# PC 18:0_24:4

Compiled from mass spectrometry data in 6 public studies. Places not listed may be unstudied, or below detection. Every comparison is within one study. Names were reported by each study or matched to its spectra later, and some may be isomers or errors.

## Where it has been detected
basal ganglia (Mus musculus): 2 studies
cerebellum (Mus musculus): 2 studies
cerebral cortex (Mus musculus): 2 studies
hippocampus (Mus musculus): 2 studies
hypothalamus (Mus musculus): 2 studies
medulla (Mus musculus): 2 studies
midbrain (Mus musculus): 2 studies
olfactory bulb (Mus musculus): 2 studies
pons (Mus musculus): 2 studies
thalamus (Mus musculus): 2 studies
17CM98 cells (Canis lupus familiaris): 1 study
Abram cells (Canis lupus familiaris): 1 study
Bliley cells (Canis lupus familiaris): 1 study
C2 cells (Canis lupus familiaris): 1 study
CML6M cells (Canis lupus familiaris): 1 study
CMT12 cells (Canis lupus familiaris): 1 study
CMT27 cells (Canis lupus familiaris): 1 study
CTAC cells (Canis lupus familiaris): 1 study
D17 cells (Canis lupus familiaris): 1 study
DH82 cells (Canis lupus familiaris): 1 study
Gracie cells (Canis lupus familiaris): 1 study
HMPOS cells (Canis lupus familiaris): 1 study
Moresco cells (Canis lupus familiaris): 1 study
Nike cells (Canis lupus familiaris): 1 study
OS24 cells (Canis lupus familiaris): 1 study
PARKS cells (Canis lupus familiaris): 1 study
SB cells (Canis lupus familiaris): 1 study
STSA-1 cells (Canis lupus familiaris): 1 study
Tyler1 cells (Canis lupus familiaris): 1 study
Yamane cells (Canis lupus familiaris): 1 study
testis (Mus musculus): 1 study
retina (Mus musculus): 1 study
liver (Mus musculus): 1 study
brain (Mus musculus): 1 study

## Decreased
liver of female fat-1 transgenic mice fed a high-fat diet; ethanol binge (5 g/kg, 9 h) vs saline, fat-1 mice on a high-fat diet: 1.6× (n=7)